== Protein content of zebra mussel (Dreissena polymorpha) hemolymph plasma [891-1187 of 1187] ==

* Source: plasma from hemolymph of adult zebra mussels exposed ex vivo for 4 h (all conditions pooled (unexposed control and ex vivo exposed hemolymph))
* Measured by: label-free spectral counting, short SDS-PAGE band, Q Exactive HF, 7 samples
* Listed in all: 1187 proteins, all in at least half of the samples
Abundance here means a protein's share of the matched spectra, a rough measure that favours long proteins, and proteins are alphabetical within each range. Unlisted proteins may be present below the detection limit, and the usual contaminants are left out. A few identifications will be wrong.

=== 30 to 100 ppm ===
{"symbol": "B9TXZ8", "protein": "Heat shock protein 70"}
{"symbol": "DPMN_000302", "protein": "IPT/TIG domain-containing protein"}
{"symbol": "DPMN_000466", "protein": "Phosphate carrier protein, mitochondrial"}
{"symbol": "DPMN_000644", "protein": "Uncharacterized protein"}
{"symbol": "DPMN_000739", "protein": "Uncharacterized protein"}
{"symbol": "DPMN_000786", "protein": "Uncharacterized protein"}
{"symbol": "DPMN_000798", "protein": "Uncharacterized protein"}
{"symbol": "DPMN_001549", "protein": "MOB kinase activator 3B"}
{"symbol": "DPMN_002050", "protein": "NAD-dependent epimerase/dehydratase domain-containing protein"}
{"symbol": "DPMN_003183", "protein": "Fibrinogen C-terminal domain-containing protein"}
{"symbol": "DPMN_003928", "protein": "Uncharacterized protein"}
{"symbol": "DPMN_004270", "protein": "Delta-like protein"}
{"symbol": "DPMN_004836", "protein": "C2 domain-containing protein"}
{"symbol": "DPMN_005099", "protein": "Uncharacterized protein"}
{"symbol": "DPMN_005712", "protein": "2-aminomuconic semialdehyde dehydrogenase"}
{"symbol": "DPMN_006282", "protein": "Myotrophin"}
{"symbol": "DPMN_006283", "protein": "Small ribosomal subunit protein uS9"}
{"symbol": "DPMN_007684", "protein": "1,4-alpha-glucan branching enzyme"}
{"symbol": "DPMN_007994", "protein": "SHSP domain-containing protein"}
{"symbol": "DPMN_010339", "protein": "RPN1 N-terminal domain-containing protein"}
{"symbol": "DPMN_010547", "protein": "Uncharacterized protein"}
{"symbol": "DPMN_010615", "protein": "Large ribosomal subunit protein eL6"}
{"symbol": "DPMN_011595", "protein": "Cytosolic fatty-acid binding proteins domain-containing protein"}
{"symbol": "DPMN_012013", "protein": "Uncharacterized protein"}
{"symbol": "DPMN_013181", "protein": "Uncharacterized protein"}
{"symbol": "DPMN_013701", "protein": "Ras-related protein Rab-35"}
{"symbol": "DPMN_013762", "protein": "Septin"}
{"symbol": "DPMN_014557", "protein": "Uncharacterized protein"}
{"symbol": "DPMN_014660", "protein": "Uncharacterized protein"}
{"symbol": "DPMN_014774", "protein": "Asparagine synthetase [glutamine-hydrolyzing]"}
{"symbol": "DPMN_015025", "protein": "E2 ubiquitin-conjugating enzyme"}
{"symbol": "DPMN_015319", "protein": "V-type proton ATPase subunit C"}
{"symbol": "DPMN_021261", "protein": "TATA-binding protein interacting (TIP20) domain-containing protein"}
{"symbol": "DPMN_021448", "protein": "FAD-dependent oxidoreductase 2 FAD-binding domain-containing protein"}
{"symbol": "DPMN_022546", "protein": "C1q domain-containing protein"}
{"symbol": "DPMN_022707", "protein": "Alpha-macroglobulin receptor-binding domain-containing protein"}
{"symbol": "DPMN_023716", "protein": "ADP/ATP translocase"}
{"symbol": "DPMN_024156", "protein": "Follistatin-related protein 5"}
{"symbol": "DPMN_024512", "protein": "mitogen-activated protein kinase kinase"}
{"symbol": "DPMN_025945", "protein": "VWFC domain-containing protein"}
{"symbol": "DPMN_025947", "protein": "P-type domain-containing protein"}
{"symbol": "DPMN_026088", "protein": "Adenylosuccinate lyase"}
{"symbol": "DPMN_026205", "protein": "Uncharacterized protein"}
{"symbol": "DPMN_026363", "protein": "Caspase-3"}
{"symbol": "DPMN_027203", "protein": "Serine/threonine-protein phosphatase"}
{"symbol": "DPMN_027313", "protein": "Programmed cell death protein 4"}
{"symbol": "DPMN_029014", "protein": "Uncharacterized protein"}
{"symbol": "DPMN_029483", "protein": "Guanine nucleotide-binding protein subunit alpha"}
{"symbol": "DPMN_029942", "protein": "Small ribosomal subunit protein uS5"}
{"symbol": "DPMN_030004", "protein": "Ig-like domain-containing protein"}
{"symbol": "DPMN_031706", "protein": "Sulfotransferase domain-containing protein"}
{"symbol": "DPMN_031729", "protein": "Peptidase M24 domain-containing protein"}
{"symbol": "DPMN_032665", "protein": "C1q domain-containing protein"}
{"symbol": "DPMN_032746", "protein": "Prefoldin subunit 1"}
{"symbol": "DPMN_033267", "protein": "40S ribosomal protein S27"}
{"symbol": "DPMN_033976", "protein": "Lissencephaly-1 homolog"}
{"symbol": "DPMN_034033", "protein": "Charged multivesicular body protein 2a"}
{"symbol": "DPMN_035212", "protein": "Uncharacterized protein"}
{"symbol": "DPMN_035225", "protein": "Lethal giant larvae homologue 2 domain-containing protein"}
{"symbol": "DPMN_035436", "protein": "Ras-related C3 botulinum toxin substrate 1"}
{"symbol": "DPMN_035704", "protein": "Neutral ceramidase"}
{"symbol": "DPMN_035721", "protein": "Hydroxyacyl-coenzyme A dehydrogenase, mitochondrial"}
{"symbol": "DPMN_035855", "protein": "Large ribosomal subunit protein eL34"}
{"symbol": "DPMN_036022", "protein": "Alpha-N-acetylglucosaminidase"}
{"symbol": "DPMN_037958", "protein": "Cystatin domain-containing protein"}
{"symbol": "DPMN_038394", "protein": "Ras-related protein Rab-11A"}
{"symbol": "DPMN_040249", "protein": "Ubiquitin carboxyl-terminal hydrolase 14"}
{"symbol": "DPMN_040440", "protein": "C1q domain-containing protein"}
{"symbol": "DPMN_040951", "protein": "Prefoldin subunit 3"}
{"symbol": "DPMN_042101", "protein": "Uncharacterized protein"}
{"symbol": "DPMN_042204", "protein": "Calponin-homology (CH) domain-containing protein"}
{"symbol": "DPMN_042806", "protein": "Pyruvate carboxyltransferase domain-containing protein"}
{"symbol": "DPMN_043868", "protein": "Chloride intracellular channel"}
{"symbol": "DPMN_045321", "protein": "Uncharacterized protein"}
{"symbol": "DPMN_045335", "protein": "Cathepsin L"}
{"symbol": "DPMN_046022", "protein": "GDP-L-fucose synthase"}
{"symbol": "DPMN_046043", "protein": "Ribosomal protein S6 kinase"}
{"symbol": "DPMN_046107", "protein": "Apolipoprotein D"}
{"symbol": "DPMN_046899", "protein": "ZP domain-containing protein"}
{"symbol": "DPMN_047477", "protein": "NADPH-dependent FMN reductase-like domain-containing protein"}
{"symbol": "DPMN_049234", "protein": "40S ribosomal protein S4"}
{"symbol": "DPMN_051147", "protein": "Cystatin domain-containing protein"}
{"symbol": "DPMN_051844", "protein": "Laminin G domain-containing protein"}
{"symbol": "DPMN_054019", "protein": "Uncharacterized protein"}
{"symbol": "DPMN_054621", "protein": "Ribosomal protein"}
{"symbol": "DPMN_054661", "protein": "Cornifelin"}
{"symbol": "DPMN_054935", "protein": "Kazal-like domain-containing protein"}
{"symbol": "DPMN_055326", "protein": "Carboxylic ester hydrolase"}
{"symbol": "DPMN_055376", "protein": "Nuclear migration protein nudC"}
{"symbol": "DPMN_055698", "protein": "acetyl-CoA C-acetyltransferase"}
{"symbol": "DPMN_055701", "protein": "Fibrinogen C-terminal domain-containing protein"}
{"symbol": "DPMN_056120", "protein": "Uncharacterized protein"}
{"symbol": "DPMN_056791", "protein": "Uncharacterized protein"}
{"symbol": "DPMN_057005", "protein": "Uncharacterized protein"}
{"symbol": "DPMN_057134", "protein": "PFU domain-containing protein"}
{"symbol": "DPMN_058174", "protein": "TLDc domain-containing protein"}
{"symbol": "DPMN_058200", "protein": "Uncharacterized protein"}
{"symbol": "DPMN_058598", "protein": "Chitin-binding type-2 domain-containing protein"}
{"symbol": "DPMN_059409", "protein": "Uncharacterized protein"}
{"symbol": "DPMN_059928", "protein": "small monomeric GTPase"}
{"symbol": "DPMN_060405", "protein": "Secreted protein"}
{"symbol": "DPMN_061121", "protein": "Sushi domain-containing protein"}
{"symbol": "DPMN_061566", "protein": "Sushi domain-containing protein"}
{"symbol": "DPMN_061567", "protein": "Uncharacterized protein"}
{"symbol": "DPMN_062785", "protein": "Uncharacterized protein"}
{"symbol": "DPMN_063159", "protein": "ATP citrate synthase"}
{"symbol": "DPMN_063396", "protein": "Secernin-2"}
{"symbol": "DPMN_063662", "protein": "RRM domain-containing protein"}
{"symbol": "DPMN_063957", "protein": "Small ribosomal subunit protein uS10"}
{"symbol": "DPMN_065823", "protein": "PCI domain-containing protein"}
{"symbol": "DPMN_066706", "protein": "Phosphotransferase"}
{"symbol": "DPMN_069290", "protein": "Large ribosomal subunit protein uL5"}
{"symbol": "DPMN_069519", "protein": "UNC-45/Cro1/She4 central domain-containing protein"}
{"symbol": "DPMN_069809", "protein": "Tumor protein D54"}
{"symbol": "DPMN_069914", "protein": "Neurotransmitter-gated ion-channel ligand-binding domain-containing protein"}
{"symbol": "DPMN_070451", "protein": "GDP-mannose 4,6 dehydratase"}
{"symbol": "DPMN_071400", "protein": "AAA+ ATPase domain-containing protein"}
{"symbol": "DPMN_071989", "protein": "Uncharacterized protein"}
{"symbol": "DPMN_072642", "protein": "MPN domain-containing protein"}
{"symbol": "DPMN_075627", "protein": "Disease resistance R13L4/SHOC-2-like LRR domain-containing protein"}
{"symbol": "DPMN_075647", "protein": "RRM domain-containing protein"}
{"symbol": "DPMN_075698", "protein": "Uncharacterized protein"}
{"symbol": "DPMN_075896", "protein": "Winged helix-turn-helix domain-containing protein"}
{"symbol": "DPMN_076934", "protein": "Small ribosomal subunit protein eS19"}
{"symbol": "DPMN_078197", "protein": "AMP deaminase"}
{"symbol": "DPMN_080155", "protein": "Uncharacterized protein"}
{"symbol": "DPMN_081476", "protein": "Acetyl-coenzyme A synthetase"}
{"symbol": "DPMN_083212", "protein": "Uncharacterized protein"}
{"symbol": "DPMN_083451", "protein": "non-specific serine/threonine protein kinase"}
{"symbol": "DPMN_083914", "protein": "Protein kinase domain-containing protein"}
{"symbol": "DPMN_084466", "protein": "CDC48 domain-containing protein"}
{"symbol": "DPMN_084469", "protein": "AAA ATPase AAA+ lid domain-containing protein"}
{"symbol": "DPMN_085435", "protein": "non-specific serine/threonine protein kinase"}
{"symbol": "DPMN_085660", "protein": "Uncharacterized protein"}
{"symbol": "DPMN_085847", "protein": "Vitelline membrane outer layer protein 1 homolog"}
{"symbol": "DPMN_086799", "protein": "Galectin"}
{"symbol": "DPMN_087408", "protein": "Short-chain collagen C4-like"}
{"symbol": "DPMN_087497", "protein": "Hemoglobinase"}
{"symbol": "DPMN_087877", "protein": "Malate dehydrogenase"}
{"symbol": "DPMN_089034", "protein": "Achaete scute target 1"}
{"symbol": "DPMN_089938", "protein": "Uncharacterized protein"}
{"symbol": "DPMN_090914", "protein": "Actin"}
{"symbol": "DPMN_091467", "protein": "cAMP-dependent protein kinase"}
{"symbol": "DPMN_091652", "protein": "Mitochondrial enolase superfamily member 1"}
{"symbol": "DPMN_092180", "protein": "Dihydrolipoamide acetyltransferase component of pyruvate dehydrogenase complex"}
{"symbol": "DPMN_092292", "protein": "Vacuolar protein sorting-associated protein 35"}
{"symbol": "DPMN_093215", "protein": "Ig-like domain-containing protein"}
{"symbol": "DPMN_093757", "protein": "Protein kinase C"}
{"symbol": "DPMN_093875", "protein": "5'-AMP-activated protein kinase subunit beta-1"}
{"symbol": "DPMN_094087", "protein": "Protein-L-isoaspartate O-methyltransferase"}
{"symbol": "DPMN_094164", "protein": "glutathione transferase"}
{"symbol": "DPMN_094536", "protein": "BRO1 domain-containing protein"}
{"symbol": "DPMN_094785", "protein": "V-type proton ATPase subunit D"}
{"symbol": "DPMN_094803", "protein": "Arpin"}
{"symbol": "DPMN_095497", "protein": "Carboxypeptidase Q"}
{"symbol": "DPMN_095519", "protein": "Uncharacterized protein"}
{"symbol": "DPMN_096048", "protein": "Galectin"}
{"symbol": "DPMN_096295", "protein": "Protein transport protein SEC23"}
{"symbol": "DPMN_097013", "protein": "BMERB domain-containing protein"}
{"symbol": "DPMN_097360", "protein": "Beta-lactamase-related domain-containing protein"}
{"symbol": "DPMN_097718", "protein": "cathepsin X"}
{"symbol": "DPMN_098382", "protein": "Drebrin-like protein"}
{"symbol": "DPMN_098392", "protein": "Serine/threonine-protein phosphatase 2A 55 kDa regulatory subunit B"}
{"symbol": "DPMN_098689", "protein": "T-complex protein 1 subunit eta"}
{"symbol": "DPMN_098691", "protein": "TCP-1-eta"}
{"symbol": "DPMN_099115", "protein": "Peptidase C2 calpain domain-containing protein"}
{"symbol": "DPMN_099582", "protein": "proline--tRNA ligase"}
{"symbol": "DPMN_099583", "protein": "glutamate--tRNA ligase"}
{"symbol": "DPMN_100593", "protein": "TROVE domain-containing protein"}
{"symbol": "DPMN_101013", "protein": "Translation initiation factor 5A-like N-terminal domain-containing protein"}
{"symbol": "DPMN_101682", "protein": "Alpha-soluble NSF attachment protein"}
{"symbol": "DPMN_101838", "protein": "Aldehyde oxidase/xanthine dehydrogenase second molybdopterin binding domain-containing protein"}
{"symbol": "DPMN_101876", "protein": "VWFA domain-containing protein"}
{"symbol": "DPMN_101925", "protein": "Uncharacterized protein"}
{"symbol": "DPMN_102025", "protein": "lactoylglutathione lyase"}
{"symbol": "DPMN_103239", "protein": "NTR domain-containing protein"}
{"symbol": "DPMN_103395", "protein": "Ubiquitin-activating enzyme E1 C-terminal domain-containing protein"}
{"symbol": "DPMN_103796", "protein": "FRAS1-related extracellular matrix protein N-terminal domain-containing protein"}
{"symbol": "DPMN_104352", "protein": "Cadherin domain-containing protein"}
{"symbol": "DPMN_107316", "protein": "Large ribosomal subunit protein eL21"}
{"symbol": "DPMN_108006", "protein": "arginine--tRNA ligase"}
{"symbol": "DPMN_108013", "protein": "arginine--tRNA ligase"}
{"symbol": "DPMN_108718", "protein": "Alpha-macroglobulin-like TED domain-containing protein"}
{"symbol": "DPMN_108850", "protein": "Succinate-semialdehyde dehydrogenase, mitochondrial"}
{"symbol": "DPMN_108949", "protein": "UspA domain-containing protein"}
{"symbol": "DPMN_108994", "protein": "Thrombospondin"}
{"symbol": "DPMN_109177", "protein": "Uncharacterized protein"}
{"symbol": "DPMN_110620", "protein": "Methyltransferase domain-containing protein"}
{"symbol": "DPMN_111030", "protein": "Galactose-1-phosphate uridylyltransferase"}
{"symbol": "DPMN_111328", "protein": "Uncharacterized protein"}
{"symbol": "DPMN_111479", "protein": "P/Homo B domain-containing protein"}
{"symbol": "DPMN_111480", "protein": "Uncharacterized protein"}
{"symbol": "DPMN_112579", "protein": "Osteoclast-stimulating factor 1"}
{"symbol": "DPMN_112918", "protein": "ATP synthase alpha subunit C-terminal domain-containing protein"}
{"symbol": "DPMN_112919", "protein": "ATP synthase alpha subunit C-terminal domain-containing protein"}
{"symbol": "DPMN_112920", "protein": "ATPase F1/V1/A1 complex alpha/beta subunit nucleotide-binding domain-containing protein"}
{"symbol": "DPMN_112924", "protein": "ATPase F1/V1/A1 complex alpha/beta subunit N-terminal domain-containing protein"}
{"symbol": "DPMN_113413", "protein": "Tyrosine-protein kinase"}
{"symbol": "DPMN_113706", "protein": "Uncharacterized protein"}
{"symbol": "DPMN_114028", "protein": "Endonuclease/exonuclease/phosphatase domain-containing protein"}
{"symbol": "DPMN_115269", "protein": "Large ribosomal subunit protein uL6"}
{"symbol": "DPMN_116257", "protein": "Heat shock 70 kDa protein"}
{"symbol": "DPMN_116487", "protein": "Sema domain-containing protein"}
{"symbol": "DPMN_116489", "protein": "Uncharacterized protein"}
{"symbol": "DPMN_118652", "protein": "Cyclic nucleotide-binding domain-containing protein"}
{"symbol": "DPMN_121582", "protein": "small monomeric GTPase"}
{"symbol": "DPMN_121882", "protein": "Uncharacterized protein"}
{"symbol": "DPMN_122414", "protein": "UspA domain-containing protein"}
{"symbol": "DPMN_124594", "protein": "Uncharacterized protein"}
{"symbol": "DPMN_129745", "protein": "Glutathione S-transferase"}
{"symbol": "DPMN_129770", "protein": "non-specific serine/threonine protein kinase"}
{"symbol": "DPMN_129885", "protein": "Fibrinogen C-terminal domain-containing protein"}
{"symbol": "DPMN_130349", "protein": "Triosephosphate isomerase"}
{"symbol": "DPMN_130755", "protein": "Galectin"}
{"symbol": "DPMN_132493", "protein": "Uncharacterized protein"}
{"symbol": "DPMN_132873", "protein": "C1q domain-containing protein"}
{"symbol": "DPMN_133599", "protein": "Uncharacterized protein"}
{"symbol": "DPMN_133676", "protein": "C1q domain-containing protein"}
{"symbol": "DPMN_134022", "protein": "Fibrinogen C-terminal domain-containing protein"}
{"symbol": "DPMN_134843", "protein": "CRAL-TRIO domain-containing protein"}
{"symbol": "DPMN_135401", "protein": "C-type lectin domain-containing protein"}
{"symbol": "DPMN_135402", "protein": "C-type lectin domain-containing protein"}
{"symbol": "DPMN_136098", "protein": "Collagen IV NC1 domain-containing protein"}
{"symbol": "DPMN_137874", "protein": "Succinate--CoA ligase"}
{"symbol": "DPMN_137924", "protein": "Aldehyde dehydrogenase domain-containing protein"}
{"symbol": "DPMN_137937", "protein": "Phosphatidylinositol-specific phospholipase C X domain-containing protein"}
{"symbol": "DPMN_138149", "protein": "26S proteasome non-ATPase regulatory subunit 1/RPN2 N-terminal domain-containing protein"}
{"symbol": "DPMN_138229", "protein": "Uncharacterized protein"}
{"symbol": "DPMN_139111", "protein": "Uncharacterized protein"}
{"symbol": "DPMN_140451", "protein": "Glutathione synthetase"}
{"symbol": "DPMN_140680", "protein": "Uncharacterized protein"}
{"symbol": "DPMN_141107", "protein": "Defensin"}
{"symbol": "DPMN_141962", "protein": "Uncharacterized protein"}
{"symbol": "DPMN_143350", "protein": "Uncharacterized protein"}
{"symbol": "DPMN_144261", "protein": "Uncharacterized protein"}
{"symbol": "DPMN_145470", "protein": "Fibrinogen C-terminal domain-containing protein"}
{"symbol": "DPMN_147274", "protein": "Cadherin domain-containing protein"}
{"symbol": "DPMN_147366", "protein": "LIM zinc-binding domain-containing protein"}
{"symbol": "DPMN_147830", "protein": "Ig-like domain-containing protein"}
{"symbol": "DPMN_148971", "protein": "TLDc domain-containing protein"}
{"symbol": "DPMN_150656", "protein": "Band 7 domain-containing protein"}
{"symbol": "DPMN_151155", "protein": "LIM zinc-binding domain-containing protein"}
{"symbol": "DPMN_151457", "protein": "Large ribosomal subunit protein uL18"}
{"symbol": "DPMN_153134", "protein": "V-type proton ATPase subunit G"}
{"symbol": "DPMN_153675", "protein": "Uncharacterized protein"}
{"symbol": "DPMN_154695", "protein": "VWFA domain-containing protein"}
{"symbol": "DPMN_156012", "protein": "40S ribosomal protein S8"}
{"symbol": "DPMN_156138", "protein": "60S ribosomal protein L7a"}
{"symbol": "DPMN_157231", "protein": "Annexin"}
{"symbol": "DPMN_157297", "protein": "Glycogen debranching enzyme glucanotransferase domain-containing protein"}
{"symbol": "DPMN_157307", "protein": "Glycogen debranching enzyme central domain-containing protein"}
{"symbol": "DPMN_158979", "protein": "Peptidase C14 caspase domain-containing protein"}
{"symbol": "DPMN_160153", "protein": "Serpin domain-containing protein"}
{"symbol": "DPMN_160499", "protein": "Aminoacyl tRNA synthase complex-interacting multifunctional protein 2"}
{"symbol": "DPMN_162994", "protein": "Uncharacterized protein"}
{"symbol": "DPMN_165406", "protein": "Insulin-degrading enzyme"}
{"symbol": "DPMN_166034", "protein": "C1q domain-containing protein"}
{"symbol": "DPMN_166102", "protein": "KOW domain-containing protein"}
{"symbol": "DPMN_167084", "protein": "Uncharacterized protein"}
{"symbol": "DPMN_167932", "protein": "Ferritin"}
{"symbol": "DPMN_169920", "protein": "26S proteasome non-ATPase regulatory subunit 7"}
{"symbol": "DPMN_170192", "protein": "Uncharacterized protein"}
{"symbol": "DPMN_170240", "protein": "Ras-related protein Rab-2A"}
{"symbol": "DPMN_173832", "protein": "carbonyl reductase (NADPH)"}
{"symbol": "DPMN_174278", "protein": "Peptidyl-prolyl cis-trans isomerase"}
{"symbol": "DPMN_174369", "protein": "phosphoinositide phospholipase C"}
{"symbol": "DPMN_175949", "protein": "ELMO domain-containing protein"}
{"symbol": "DPMN_176534", "protein": "Uncharacterized protein"}
{"symbol": "DPMN_177083", "protein": "Phosphatidylinositol-glycan-specific phospholipase D"}
{"symbol": "DPMN_177720", "protein": "60S ribosomal protein L13"}
{"symbol": "DPMN_177843", "protein": "Maestro heat-like repeat-containing protein family member 1"}
{"symbol": "DPMN_178169", "protein": "Peptidase C14 caspase domain-containing protein"}
{"symbol": "DPMN_178957", "protein": "Large ribosomal subunit protein uL23 N-terminal domain-containing protein"}
{"symbol": "DPMN_181014", "protein": "Phosphomannomutase"}
{"symbol": "DPMN_181289", "protein": "Peptidase S1 domain-containing protein"}
{"symbol": "DPMN_181315", "protein": "SH3b domain-containing protein"}
{"symbol": "DPMN_181564", "protein": "C1q domain-containing protein"}
{"symbol": "DPMN_181574", "protein": "ADP-ribosylation factor-binding protein GGA1"}
{"symbol": "DPMN_181602", "protein": "Tr-type G domain-containing protein"}
{"symbol": "DPMN_181711", "protein": "Uncharacterized protein"}
{"symbol": "DPMN_181893", "protein": "Voltage-dependent anion-selective channel protein 2"}
{"symbol": "DPMN_182361", "protein": "Peptidase C14 caspase domain-containing protein"}
{"symbol": "DPMN_183033", "protein": "RRM domain-containing protein"}
{"symbol": "DPMN_183171", "protein": "ATPase V1 complex subunit H C-terminal domain-containing protein"}
{"symbol": "DPMN_183205", "protein": "Dienelactone hydrolase domain-containing protein"}
{"symbol": "DPMN_184220", "protein": "FZ domain-containing protein"}
{"symbol": "DPMN_185847", "protein": "Protein quiver"}
{"symbol": "DPMN_187054", "protein": "Uncharacterized protein"}
{"symbol": "DPMN_188465", "protein": "Fibrinogen C-terminal domain-containing protein"}
{"symbol": "DPMN_189552", "protein": "Thioredoxin domain-containing protein"}
{"symbol": "DPMN_190685", "protein": "Multifunctional fusion protein"}
{"symbol": "DPMN_191345", "protein": "ATP citrate synthase"}
{"symbol": "DPMN_193545", "protein": "Spectrin alpha chain"}
{"symbol": "DPMN_194335", "protein": "SGNH hydrolase-type esterase domain-containing protein"}
{"symbol": "DPMN_194383", "protein": "Uncharacterized protein"}
{"symbol": "DPMN_194591", "protein": "Integrin alpha-2 domain-containing protein"}
{"symbol": "EIF6", "protein": "Eukaryotic translation initiation factor 6"}